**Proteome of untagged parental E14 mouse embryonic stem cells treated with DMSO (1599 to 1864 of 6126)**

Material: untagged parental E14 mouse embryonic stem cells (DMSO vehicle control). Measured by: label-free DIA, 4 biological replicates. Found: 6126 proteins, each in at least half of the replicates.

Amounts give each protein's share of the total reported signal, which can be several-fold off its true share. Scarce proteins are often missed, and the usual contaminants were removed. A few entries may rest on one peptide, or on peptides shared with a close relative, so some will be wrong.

Tmed10, Transmembrane emp24 domain-containing protein 10; 57 ppm
Hnrnpul1, Heterogeneous nuclear ribonucleoprotein U-like protein 1; 57 ppm
Rala/Ralb, Ras-related protein Ral-A; 57 ppm
Gemin5, Gem-associated protein 5; 57 ppm
Skt, Sickle tail protein; 57 ppm
Ptrh2, Peptidyl-tRNA hydrolase 2, mitochondrial; 57 ppm
Urod, Uroporphyrinogen decarboxylase; 57 ppm
Pgam5, Serine/threonine-protein phosphatase PGAM5, mitochondrial; 57 ppm
Oard1, ADP-ribose glycohydrolase OARD1; 57 ppm
Ckap5, Cytoskeleton-associated protein 5; 57 ppm
Supt4h1a/Supt4h1b, Transcription elongation factor SPT4-A; 57 ppm
Ipo4, Importin-4; 57 ppm
Hmgb3, High mobility group protein B3; 57 ppm
Bccip, BRCA2 and CDKN1A-interacting protein; 57 ppm
Scfd1, Sec1 family domain-containing protein 1; 57 ppm
Cpne1, Copine-1; 57 ppm
Ciao2b, Cytosolic iron-sulfur assembly component 2B; 57 ppm
Slc25a13, Electrogenic aspartate/glutamate antiporter SLC25A13, mitochondrial; 57 ppm
U2surp, U2 snRNP-associated SURP motif-containing protein; 57 ppm
Ncln, BOS complex subunit NCLN; 57 ppm
Kif5c/Kif5a/Kif5b, Kinesin heavy chain isoform 5C; 57 ppm
Arl8b, ADP-ribosylation factor-like protein 8B; 57 ppm
Cast, Calpastatin; 56 ppm
Mtch1, Mitochondrial carrier homolog 1; 56 ppm
H2bc26/H2bu2, Histone H2B type 3-B; 56 ppm
Gipc1, PDZ domain-containing protein GIPC1; 56 ppm
Jup, Junction plakoglobin; 56 ppm
Cdkn2aipnl, CDKN2AIP N-terminal-like protein; 56 ppm
Rrm1, Ribonucleoside-diphosphate reductase large subunit; 56 ppm
Ankrd17, Ankyrin repeat domain-containing protein 17; 56 ppm
Naa20, N-alpha-acetyltransferase 20; 56 ppm
Kif22, Kinesin-like protein KIF22; 56 ppm
Ist1, IST1 homolog; 56 ppm
Qtrt1, Queuine tRNA-ribosyltransferase catalytic subunit 1; 56 ppm
Ppp4r2, Serine/threonine-protein phosphatase 4 regulatory subunit 2; 56 ppm
Ubr7, Putative E3 ubiquitin-protein ligase UBR7; 56 ppm
Coa3, Cytochrome c oxidase assembly factor 3 homolog, mitochondrial; 56 ppm
Cep55, Centrosomal protein of 55 kDa; 56 ppm
Tead1/Tead4, Transcriptional enhancer factor TEF-1; 56 ppm
Nxf1, Nuclear RNA export factor 1; 56 ppm
Git1/Git2, ARF GTPase-activating protein GIT1; 56 ppm
Slc7a6os, Probable RNA polymerase II nuclear localization protein SLC7A6OS; 56 ppm
Rcor2, REST corepressor 2; 56 ppm
Ctcf, Transcriptional repressor CTCF; 56 ppm
Ahdc1, Transcription factor Gibbin; 56 ppm
Grsf1, G-rich sequence factor 1; 56 ppm
Gpa33, Cell surface A33 antigen; 55 ppm
Clasp1, CLIP-associating protein 1; 55 ppm
Yes1, Tyrosine-protein kinase Yes; 55 ppm
Iqgap2/Iqgap1, Ras GTPase-activating-like protein IQGAP2; 55 ppm
Clic4, Chloride intracellular channel protein 4; 55 ppm
Acad9, Complex I assembly factor ACAD9, mitochondrial; 55 ppm
Otud4, OTU domain-containing protein 4; 55 ppm
Pgrmc2, Membrane-associated progesterone receptor component 2; 55 ppm
Tbcd, Tubulin-specific chaperone D; 55 ppm
Stxbp2, Syntaxin-binding protein 2; 55 ppm
Xpo5, Exportin-5; 55 ppm
Srpk1, SRSF protein kinase 1; 55 ppm
Ndufb9, NADH dehydrogenase [ubiquinone] 1 beta subcomplex subunit 9; 55 ppm
Pals2, Protein PALS2; 55 ppm
Psme4, Proteasome activator complex subunit 4; 55 ppm
Thop1, Thimet oligopeptidase; 55 ppm
Atp6v0d1, V-type proton ATPase subunit d 1; 55 ppm
Afdn, Afadin; 55 ppm
Dimt1, Dimethyladenosine transferase; 55 ppm
Rpp25, Ribonuclease P protein subunit p25; 54 ppm
Tbc1d10b, TBC1 domain family member 10B; 54 ppm
Eme1, Structure-specific endonuclease subunit EME1; 54 ppm
Rpn2, Dolichyl-diphosphooligosaccharide--protein glycosyltransferase subunit 2; 54 ppm
Gnl1, Guanine nucleotide-binding protein-like 1; 54 ppm
Arid1b, AT-rich interactive domain-containing protein 1B; 54 ppm
Oxa1l, Mitochondrial inner membrane protein OXA1L; 54 ppm
Nap1l4, Nucleosome assembly protein 1-like 4; 54 ppm
Vac14, Protein VAC14 homolog; 54 ppm
Kif11, Kinesin-like protein KIF11; 54 ppm
Mpst, 3-mercaptopyruvate sulfurtransferase; 54 ppm
Ralb, Ras-related protein Ral-B; 54 ppm
Mtf2, Metal-response element-binding transcription factor 2; 54 ppm
Mrpl28, Large ribosomal subunit protein bL28m; 54 ppm
Ppif, Peptidyl-prolyl cis-trans isomerase F, mitochondrial; 54 ppm
Pmm1/Pmm2, Phosphomannomutase 1; 54 ppm
Kif23, Kinesin-like protein KIF23; 54 ppm
Fth1, Ferritin heavy chain; 54 ppm
Prpf38a, Pre-mRNA-splicing factor 38A; 54 ppm
Rbm38, RNA-binding protein 38; 54 ppm
Lamc1, Laminin subunit gamma-1; 54 ppm
Spin1, Spindlin-1; 54 ppm
Ralgapa2/Rpl26, Ral GTPase-activating protein subunit alpha-2; 54 ppm
Scrib, Protein scribble homolog; 54 ppm
Eef1e1, Eukaryotic translation elongation factor 1 epsilon-1; 53 ppm
Rpf1, Ribosome production factor 1; 53 ppm
Suds3, Sin3 histone deacetylase corepressor complex component SDS3; 53 ppm
Gtf2f1, General transcription factor IIF subunit 1; 53 ppm
Terf1, Telomeric repeat-binding factor 1; 53 ppm
Tut1, Speckle targeted PIP5K1A-regulated poly(A) polymerase; 53 ppm
Mapk15, Mitogen-activated protein kinase 15; 53 ppm, detected in 2 of 4
Mvp, Major vault protein; 53 ppm
Tomm20, Mitochondrial import receptor subunit TOM20 homolog; 53 ppm
Rtf1, RNA polymerase-associated protein RTF1 homolog; 53 ppm
Crmp1/Dpysl3, Dihydropyrimidinase-related protein 1; 53 ppm
Hspa14, Heat shock 70 kDa protein 14; 53 ppm
Mrpl15, Large ribosomal subunit protein uL15m; 53 ppm
Scamp3, Secretory carrier-associated membrane protein 3; 53 ppm
Cdc42ep4, Cdc42 effector protein 4; 53 ppm
Nkrf, NF-kappa-B-repressing factor; 53 ppm
Nsd2, Histone-lysine N-methyltransferase NSD2; 53 ppm
Cisd1, CDGSH iron-sulfur domain-containing protein 1; 53 ppm
Trnt1, CCA tRNA nucleotidyltransferase 1, mitochondrial; 53 ppm
Rbm42, RNA-binding protein 42; 53 ppm
Nup54, Nuclear pore complex protein Nup54; 53 ppm
Psmd3, 26S proteasome non-ATPase regulatory subunit 3; 53 ppm
Dhx8/Dhx15, ATP-dependent RNA helicase DHX8; 53 ppm
Kat6b, Histone acetyltransferase KAT6B; 52 ppm
Pfkm/Pfkp, ATP-dependent 6-phosphofructokinase, muscle type; 52 ppm
Czib, CXXC motif containing zinc binding protein; 52 ppm
Gtf2i, General transcription factor II-I; 52 ppm
Mcmbp, Mini-chromosome maintenance complex-binding protein; 52 ppm
Otud6b, Deubiquitinase OTUD6B; 52 ppm
Abcb1b, ATP-dependent translocase ABCB1; 52 ppm
Anxa11, Annexin A11; 52 ppm
Ugdh, UDP-glucose 6-dehydrogenase; 52 ppm
Ring1/Rnf2, E3 ubiquitin-protein ligase RING1; 52 ppm
Fdps, Farnesyl pyrophosphate synthase; 52 ppm
Bcat2, Branched-chain-amino-acid aminotransferase, mitochondrial; 52 ppm
Thoc1, THO complex subunit 1; 52 ppm
Yrdc, Threonylcarbamoyl-AMP synthase; 52 ppm
Lmna, Prelamin-A/C; 52 ppm
Dnajc19, Mitochondrial import inner membrane translocase subunit TIM14; 52 ppm
Ppwd1, Peptidylprolyl isomerase domain and WD repeat-containing protein 1; 52 ppm
Wasf2, Actin-binding protein WASF2; 52 ppm
Nfyc, Nuclear transcription factor Y subunit gamma; 52 ppm
Map1b, Microtubule-associated protein 1B; 52 ppm
Knop1, Lysine-rich nucleolar protein 1; 52 ppm
Trim33, E3 ubiquitin-protein ligase TRIM33; 52 ppm
Baz2a, Bromodomain adjacent to zinc finger domain protein 2A; 52 ppm
Ankrd13d, Ankyrin repeat domain-containing protein 13D; 52 ppm
Exosc8, Exosome complex component RRP43; 52 ppm
Hnrnph2, Heterogeneous nuclear ribonucleoprotein H2; 52 ppm
Timm44, Mitochondrial import inner membrane translocase subunit TIM44; 51 ppm
Stub1, E3 ubiquitin-protein ligase CHIP; 51 ppm
Gnpda1, Glucosamine-6-phosphate deaminase 1; 51 ppm
Chlsn, Cholesin; 51 ppm
Ap2a1, AP-2 complex subunit alpha-1; 51 ppm
Mta3, Metastasis-associated protein MTA3; 51 ppm
Ctsb, Cathepsin B; 51 ppm
Mt2, Metallothionein-2; 51 ppm
Afg2a, ATPase family gene 2 protein homolog A; 51 ppm
Knl1, Outer kinetochore KNL1 complex subunit KNL1; 51 ppm
Suz12, Polycomb protein Suz12; 51 ppm
Rnpep, Aminopeptidase B; 51 ppm
Dus3l, tRNA-dihydrouridine(47) synthase [NAD(P)(+)]-like; 51 ppm
Ppcs, Phosphopantothenate--cysteine ligase; 51 ppm
Fbxo30, F-box only protein 30; 51 ppm
Dis3, Exosome complex exonuclease RRP44; 51 ppm
Hirip3, HIRA-interacting protein 3; 51 ppm
Ppp1cc, Serine/threonine-protein phosphatase PP1-gamma catalytic subunit; 51 ppm
Snrnp40, U5 small nuclear ribonucleoprotein 40 kDa protein; 51 ppm
Clic1, Chloride intracellular channel protein 1; 51 ppm
Diablo, Diablo IAP-binding mitochondrial protein; 51 ppm
Ube2d3/Ube2d2b, Ubiquitin-conjugating enzyme E2 D3; 51 ppm
Snrpc, U1 small nuclear ribonucleoprotein C; 51 ppm
C1qbp, Complement component 1 Q subcomponent-binding protein, mitochondrial; 51 ppm
Tdrp, Testis development-related protein; 51 ppm
Nln, Neurolysin, mitochondrial; 51 ppm
Alg13, UDP-N-acetylglucosamine transferase subunit ALG13; 51 ppm
Galnt2, Polypeptide N-acetylgalactosaminyltransferase 2; 51 ppm
Cdca8, Borealin; 51 ppm
Rrp7a, Ribosomal RNA-processing protein 7 homolog A; 51 ppm
Gtf2b, Transcription initiation factor IIB; 51 ppm
Thumpd3, tRNA (guanine(6)-N(2))-methyltransferase THUMP3; 50 ppm
Vapb, Vesicle-associated membrane protein-associated protein B; 50 ppm
Sin3a, Paired amphipathic helix protein Sin3a; 50 ppm
Acy1, Aminoacylase-1; 50 ppm
Glod4, Glyoxalase domain-containing protein 4; 50 ppm
Golga4, Golgin subfamily A member 4; 50 ppm
Gtse1, G2 and S phase-expressed protein 1; 50 ppm
Pycr1, Pyrroline-5-carboxylate reductase 1, mitochondrial; 50 ppm
Tpx2, Targeting protein for Xklp2; 50 ppm
Nsrp1, Nuclear speckle splicing regulatory protein 1; 50 ppm
Ndufa5, NADH dehydrogenase [ubiquinone] 1 alpha subcomplex subunit 5; 50 ppm
Ncbp2, Nuclear cap-binding protein subunit 2; 50 ppm
Cul1, Cullin-1; 50 ppm
Fam98b, Protein FAM98B; 50 ppm
Homer3, Homer protein homolog 3; 50 ppm
Lage3, EKC/KEOPS complex subunit Lage3; 50 ppm
Suclg2, Succinate--CoA ligase [GDP-forming] subunit beta, mitochondrial; 50 ppm
Etf1, Eukaryotic peptide chain release factor subunit 1; 50 ppm
Brap, BRCA1-associated protein; 50 ppm
Tubg1, Tubulin gamma-1 chain; 50 ppm
Eps15l1, Epidermal growth factor receptor substrate 15-like 1; 50 ppm
Mrpl17, Large ribosomal subunit protein bL17m; 50 ppm
Ogt, UDP-N-acetylglucosamine--peptide N-acetylglucosaminyltransferase 110 kDa subunit; 50 ppm
Vps26a, Vacuolar protein sorting-associated protein 26A; 49 ppm
Afg3l2, Mitochondrial inner membrane m-AAA protease component AFG3L2; 49 ppm
Pdhx, Pyruvate dehydrogenase protein X component, mitochondrial; 49 ppm
Arfgap2, ADP-ribosylation factor GTPase-activating protein 2; 49 ppm
Naxe, NAD(P)H-hydrate epimerase; 49 ppm
Atp2b1, Plasma membrane calcium-transporting ATPase 1; 49 ppm
Mthfd2, Bifunctional methylenetetrahydrofolate dehydrogenase/cyclohydrolase, mitochondrial; 49 ppm
Ppp1r10, Serine/threonine-protein phosphatase 1 regulatory subunit 10; 49 ppm
Rap1b, Ras-related protein Rap-1b; 49 ppm
Pnpt1, Polyribonucleotide nucleotidyltransferase 1, mitochondrial; 49 ppm
Yy1, Transcriptional repressor protein YY1; 49 ppm
Nckap1, Nck-associated protein 1; 49 ppm
Dhtkd1, 2-oxoadipate dehydrogenase complex component E1; 49 ppm
Prkci, Protein kinase C iota type; 49 ppm
Plec, Plectin; 49 ppm
Mdc1, Mediator of DNA damage checkpoint protein 1; 49 ppm
Trim71, E3 ubiquitin-protein ligase TRIM71; 49 ppm
Copb2, Coatomer subunit beta'; 49 ppm
Pdcd10, Programmed cell death protein 10; 49 ppm
Nup210, Nuclear pore membrane glycoprotein 210; 49 ppm
Tet1, Methylcytosine dioxygenase TET1; 49 ppm
Cdk5, Cyclin-dependent kinase 5; 49 ppm
Sgf29, SAGA-associated factor 29; 49 ppm
Ckmt1, Creatine kinase U-type, mitochondrial; 49 ppm
Cul2, Cullin-2; 49 ppm
Tom1, Target of Myb1 membrane trafficking protein; 49 ppm
Eif1ax, Eukaryotic translation initiation factor 1A, X-chromosomal; 49 ppm
Larp7, La-related protein 7; 49 ppm
Vdac3, Non-selective voltage-gated ion channel VDAC3; 48 ppm
Rbfox2, RNA binding protein fox-1 homolog 2; 48 ppm
Dlgap5, Disks large-associated protein 5; 48 ppm
Pcm1, Pericentriolar material 1 protein; 48 ppm
Ubl7, Ubiquitin-like protein 7; 48 ppm
Ddx6, Probable ATP-dependent RNA helicase DDX6; 48 ppm
Fkbp8, Peptidyl-prolyl cis-trans isomerase FKBP8; 48 ppm
Palm3, Paralemmin-3; 48 ppm
Oplah, 5-oxoprolinase; 48 ppm
Polr1a, DNA-directed RNA polymerase I subunit RPA1; 48 ppm
Gnl3l, Guanine nucleotide-binding protein-like 3-like protein; 48 ppm
Wdr3, WD repeat-containing protein 3; 48 ppm
Wasl, Actin nucleation-promoting factor WASL; 48 ppm
Nubp1, Cytosolic Fe-S cluster assembly factor NUBP1; 48 ppm
Eif2d, Eukaryotic translation initiation factor 2D; 48 ppm
Timm9, Mitochondrial import inner membrane translocase subunit Tim9; 48 ppm
Wnk1, Serine/threonine-protein kinase WNK1; 48 ppm
Icam1, Intercellular adhesion molecule 1; 48 ppm
Ncbp3, Nuclear cap-binding protein subunit 3; 48 ppm
Paip2, Polyadenylate-binding protein-interacting protein 2; 48 ppm
Ngdn, Neuroguidin; 48 ppm
Rps19bp1, Active regulator of SIRT1; 48 ppm
Etfdh, Electron transfer flavoprotein-ubiquinone oxidoreductase, mitochondrial; 48 ppm
Pdxdc1, Pyridoxal-dependent decarboxylase domain-containing protein 1; 48 ppm
Nfyb, Nuclear transcription factor Y subunit beta; 48 ppm
Gfm1, Elongation factor G, mitochondrial; 48 ppm
Derpc, Decreased expression in renal and prostate cancer protein; 48 ppm
Dhx30, ATP-dependent RNA helicase DHX30; 48 ppm
Ppig, Peptidyl-prolyl cis-trans isomerase G; 48 ppm
Rbm15, RNA-binding protein 15; 48 ppm
Vars2, Valine--tRNA ligase, mitochondrial; 48 ppm
Acot7, Cytosolic acyl coenzyme A thioester hydrolase; 48 ppm
Asl, Argininosuccinate lyase; 48 ppm
Atp13a1, Endoplasmic reticulum transmembrane helix translocase; 48 ppm
Dag1, Dystroglycan 1; 48 ppm
Atp6v1f, V-type proton ATPase subunit F; 48 ppm
Max, Protein max; 48 ppm
Nucb1, Nucleobindin-1; 48 ppm
Aip, AH receptor-interacting protein; 48 ppm
Wdr89, WD repeat-containing protein 89; 48 ppm
Atp1b1, Sodium/potassium-transporting ATPase subunit beta-1; 47 ppm
Nusap1, Nucleolar and spindle-associated protein 1; 47 ppm
Utp20, Small subunit processome component 20 homolog; 47 ppm
Rpap3, RNA polymerase II-associated protein 3; 47 ppm
Ube2v2, Ubiquitin-conjugating enzyme E2 variant 2; 47 ppm
Pold1, DNA polymerase delta catalytic subunit; 47 ppm